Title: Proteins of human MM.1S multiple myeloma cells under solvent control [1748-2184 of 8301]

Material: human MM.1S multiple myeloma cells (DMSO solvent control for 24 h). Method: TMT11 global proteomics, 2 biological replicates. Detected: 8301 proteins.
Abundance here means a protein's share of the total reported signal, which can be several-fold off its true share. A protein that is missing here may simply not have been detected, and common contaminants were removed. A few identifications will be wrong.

GAS6: 0.017%; NEDD1: 0.017%; REPS1: 0.017%; RB1: 0.017%; LRWD1: 0.017%; NT5DC1: 0.017%; PALD1: 0.017%; CHMP2A: 0.017%; EIF4ENIF1: 0.017%; SUGT1: 0.017%; ATP6V1C1: 0.017%; GGH: 0.017%; PLEKHA2: 0.017%; KYAT3: 0.017%; TBRG4: 0.017%; PCID2: 0.017%; ADD3: 0.017%.
RPS26/RPS26P11: 0.017%; RACGAP1: 0.017%; FER: 0.017%; GTF2B: 0.017%; MCCC2: 0.017%; GAS2: 0.017%; MED12: 0.017%; CRYBG3: 0.017%; CD9: 0.017%; DRAP1: 0.017%; PRKACA: 0.017%; PRKAR2A: 0.017%; NDUFA4: 0.017%; PGRMC2: 0.017%; STAT5B: 0.017%; NCOA5: 0.017%; FANCD2: 0.017%.
GLYR1: 0.017%; NUFIP2: 0.017%; PML: 0.017%; PTPN1: 0.017%; HERC2: 0.017%; NT5C3A: 0.017%; SKIC8: 0.017%; HMBS: 0.017%; POLDIP3: 0.016%; ELP2: 0.016%; RRP9: 0.016%; ASAH1: 0.016%; PWP1: 0.016%; NBN: 0.016%; ANKRD17: 0.016%; UBE4A: 0.016%; METTL16: 0.016%.
FMN1: 0.016%; KIF20B: 0.016%; ST6GAL1: 0.016%; SEC22B: 0.016%; MED24: 0.016%; PTGES2: 0.016%; DOCK9: 0.016%; PPP6C: 0.016%; IFI35: 0.016%; PUM3: 0.016%; DNAAF5: 0.016%; MMS19: 0.016%; RPL31: 0.016%; SUGP1: 0.016%; WASF2: 0.016%; USP13: 0.016%; CWF19L1: 0.016%.
HNRNPH2: 0.016%; H2AX: 0.016%; Cofactor required for Sp1 transcriptional activation subunit 6 (A0A1W2PRB8): 0.016%; NOP14: 0.016%; HOOK3: 0.016%; ARMT1: 0.016%; RAB27A: 0.016%; SRSF3: 0.016%; NT5C2: 0.016%; EARS2: 0.016%; TRIP4: 0.016%; FOXRED1: 0.016%; G3BP2: 0.016%; DAP3: 0.016%; LYPLA1: 0.016%; H1-10: 0.016%; PATL1: 0.016%.
RASA3: 0.016%; FOXO3: 0.016%; DNTTIP2: 0.016%; DMXL1: 0.016%; GATAD2A: 0.016%; SETD2: 0.016%; GPATCH8: 0.016%; GTF3C2: 0.016%; PTPN11: 0.016%; SCFD2: 0.016%; RPL32: 0.016%; PAF1: 0.016%; PDIA5: 0.016%; LPIN1: 0.016%; ELAVL1: 0.016%; TUBGCP3: 0.016%; GRWD1: 0.016%.
ALDH5A1: 0.016%; ZNF217: 0.016%; AIMP2: 0.016%; STK24: 0.016%; SEH1L: 0.016%; KANK1: 0.016%; LARP4: 0.016%; RBBP7: 0.016%; RAB8A: 0.016%; VPS4A: 0.016%; RRS1: 0.016%; REXO2: 0.016%; PUM1: 0.016%; MOB3A: 0.016%; RAC2: 0.016%; IPO11: 0.016%; RAB1A: 0.016%.
ANLN: 0.016%; A0A0B4J2E5: 0.016%; ZC3H4: 0.016%; BRAT1: 0.016%; SWAP70: 0.016%; TPD52L2: 0.016%; JUP: 0.016%; PSMD7: 0.016%; MESD: 0.016%; DICER1: 0.016%; MAT2B: 0.016%; CISD2: 0.016%; RTCA: 0.016%; NSDHL: 0.016%; TBC1D9B: 0.016%; DLGAP5: 0.016%; PBDC1: 0.016%.
CHUK: 0.016%; LNPEP: 0.016%; CD46: 0.016%; IGF2BP2: 0.016%; BRD7: 0.016%; PDCD5: 0.016%; VPS18: 0.016%; UTP25: 0.016%; MRPL19: 0.016%; SETX: 0.016%; GNS: 0.016%; RMDN1: 0.016%; UQCRC2: 0.016%; NUP85: 0.016%; LACTB2: 0.016%; TFAM: 0.016%; SMS: 0.016%.
TRAF2: 0.016%; NEK9: 0.016%; ASMTL: 0.016%; URB2: 0.015%; ZC3H7B: 0.015%; LZIC: 0.015%; EIF2B2: 0.015%; RPL26: 0.015%; NSUN5: 0.015%; EDC3: 0.015%; ISOC1: 0.015%; ADI1: 0.015%; RPA2: 0.015%; RBBP5: 0.015%; CSTF2T: 0.015%; CTSA: 0.015%; PUM2: 0.015%.
MRPL11: 0.015%; UBE2M: 0.015%; YME1L1: 0.015%; CAPZA1: 0.015%; F11R: 0.015%; STK38L: 0.015%; EIF2B5: 0.015%; CRYBB1: 0.015%; PCYT1A: 0.015%; SMARCD1: 0.015%; SLMAP: 0.015%; EIF2B1: 0.015%; CAPN7: 0.015%; MOGS: 0.015%; FHIP2A: 0.015%; ILK: 0.015%; CCDC93: 0.015%.
MPI: 0.015%; PRPS2: 0.015%; PPP2R5D: 0.015%; PACSIN2: 0.015%; PRPF4: 0.015%; SRBD1: 0.015%; RBM34: 0.015%; NOL10: 0.015%; MYG1: 0.015%; ZPR1: 0.015%; GNL3L: 0.015%; DDI2: 0.015%; PTCD3: 0.015%; EPB41L1: 0.015%; PIGS: 0.015%; DDAH1: 0.015%; TBL2: 0.015%.
OSTF1: 0.015%; CDC16: 0.015%; ZRANB2: 0.015%; CD48: 0.015%; RAB10: 0.015%; ALDH16A1: 0.015%; KDM5A: 0.015%; MAN1A1: 0.015%; EEFSEC: 0.015%; PYCR1: 0.015%; GGA1: 0.015%; RHEB: 0.015%; NDUFV3: 0.015%; SNU13: 0.015%; VASP: 0.015%; RPP30: 0.015%; PPP1R18: 0.015%.
XPO4: 0.015%; ASPM: 0.015%; POLD3: 0.015%; CNOT6L: 0.015%; ZNHIT6: 0.015%; AKT2: 0.015%; CYB5R3: 0.015%; PPP4R3B: 0.015%; DNPEP: 0.015%; TYMS: 0.015%; SDHAF2: 0.015%; PRKCD: 0.015%; EPHX2: 0.015%; MRPL39: 0.015%; ATR: 0.015%; DECR1: 0.015%; OGFOD1: 0.015%.
STXBP3: 0.015%; PPP1CB: 0.015%; KRI1: 0.015%; STAMBP: 0.015%; ARF5: 0.015%; MRPL28: 0.015%; TBC1D1: 0.015%; FKBP8: 0.015%; COLGALT1: 0.015%; AHCYL2: 0.015%; TRAF3IP3: 0.015%; LDLRAP1: 0.015%; EXOC8: 0.015%; UFM1: 0.015%; ATP6V1H: 0.015%; PPME1: 0.015%; CLIC2: 0.015%.
SNRPB: 0.015%; UBE4B: 0.015%; RPL36: 0.015%; BYSL: 0.015%; SP100: 0.015%; VPS11: 0.015%; HLTF: 0.015%; GRPEL1: 0.015%; IDI1: 0.015%; TSNAX: 0.015%; TK1: 0.015%; PGP: 0.015%; SNAP29: 0.015%; EIF4E: 0.015%; TPD52: 0.015%; ARHGEF12: 0.015%; RPL37A: 0.015%.
ABCB8: 0.015%; ITCH: 0.015%; PTPA: 0.015%; STAU1: 0.015%; GCDH: 0.015%; ADAM10: 0.015%; CPOX: 0.015%; DIS3L2: 0.015%; CDC27: 0.015%; PSMB1: 0.015%; ARIH1: 0.015%; PRPSAP2: 0.015%; EXOC7: 0.015%; PPM1B: 0.015%; MANF: 0.015%; CELF1: 0.015%; CARMIL2: 0.015%.
FAM91A1: 0.015%; CPT1A: 0.015%; ATP5IF1: 0.015%; NAA50: 0.015%; HEATR3: 0.015%; DUSP12: 0.015%; EIF4E2: 0.015%; SMARCAD1: 0.015%; DENND4C: 0.015%; NCLN: 0.015%; SCAF11: 0.015%; TM9SF3: 0.015%; CDYL: 0.015%; HERC5: 0.015%; UROD: 0.015%; PRDX3: 0.015%; RPS6KB1: 0.015%.
TRAPPC9: 0.015%; TMT1A: 0.015%; NAA10: 0.015%; GRB2: 0.015%; N4BP1: 0.015%; UBXN7: 0.015%; EIF4G3: 0.014%; BCAT2: 0.014%; THOC3: 0.014%; UFSP2: 0.014%; HECTD3: 0.014%; RPA3: 0.014%; EHHADH: 0.014%; GPC4: 0.014%; ZCCHC8: 0.014%; TFG: 0.014%; HMCES: 0.014%.
ANKRD28: 0.014%; LY75: 0.014%; BLTP3B: 0.014%; NCF2: 0.014%; RAF1: 0.014%; NEK7: 0.014%; GTF2F1: 0.014%; FMR1: 0.014%; SRSF4: 0.014%; GNL2: 0.014%; PPIG: 0.014%; CDK5: 0.014%; PDPR: 0.014%; TUBA4A: 0.014%; CYB5R1: 0.014%; RCSD1: 0.014%; LIMS1: 0.014%.
JAKMIP1: 0.014%; ACY1: 0.014%; SLC25A20: 0.014%; VPS28: 0.014%; UAP1L1: 0.014%; GTF3C3: 0.014%; NMI: 0.014%; IST1: 0.014%; RCN1: 0.014%; IREB2: 0.014%; HDAC1: 0.014%; KBTBD8: 0.014%; DRG2: 0.014%; OGFR: 0.014%; ARAP1: 0.014%; EIF4A2: 0.014%; WDR48: 0.014%.
UCHL3: 0.014%; CARHSP1: 0.014%; PCMT1: 0.014%; ELP3: 0.014%; RBM47: 0.014%; GNL1: 0.014%; POGLUT2: 0.014%; ZNF598: 0.014%; ACOT9: 0.014%; ARMC8: 0.014%; EXOC6: 0.014%; ANAPC7: 0.014%; ASCC2: 0.014%; EHMT2: 0.014%; ADRM1: 0.014%; FLAD1: 0.014%; TRMT1: 0.014%.
MX1: 0.014%; PACS1: 0.014%; MTPAP: 0.014%; MAP7D3: 0.014%; TRIM33: 0.014%; PRIM2: 0.014%; WIZ: 0.014%; ARHGEF18: 0.014%; EED: 0.014%; PPP6R1: 0.014%; SRI: 0.014%; NACC1: 0.014%; MAPK13: 0.014%; AARS2: 0.014%; CBFB: 0.014%; SDAD1: 0.014%; ZNF451: 0.014%.
GPRIN3: 0.014%; ERGIC3: 0.014%; PDPK1/PDPK2P: 0.014%; ACADSB: 0.014%; DBT: 0.014%; GNPAT: 0.014%; GTPBP10: 0.014%; GATAD2B: 0.014%; NEMF: 0.014%; SACM1L: 0.014%; RFC3: 0.014%; KIF21B: 0.014%; EIF1: 0.014%; WDR12: 0.014%; NIFK: 0.014%; POLA2: 0.014%; DHTKD1: 0.014%.
UFC1: 0.014%; BAZ2A: 0.014%; PDE12: 0.014%; MRPS35: 0.014%; GAR1: 0.014%; PUS7L: 0.014%; EXOC5: 0.014%; ZC3H7A: 0.014%; POLDIP2: 0.014%; DYNC1I2: 0.014%; N4BP2: 0.014%; CMSS1: 0.014%; KRR1: 0.014%; PSMD10: 0.014%; ITSN1: 0.014%; EXOC3: 0.014%; RNASEH2B: 0.014%.
WDR18: 0.014%; UBXN1: 0.014%; YJU2: 0.014%; PHKB: 0.014%; STX5: 0.014%; LSM14A: 0.014%; NDUFA10: 0.014%; UBE2V2: 0.014%; TRMT6: 0.014%; IKBKB: 0.014%; ZNG1A/ZNG1C/ZNG1E/…: 0.014%; CDCA2: 0.014%.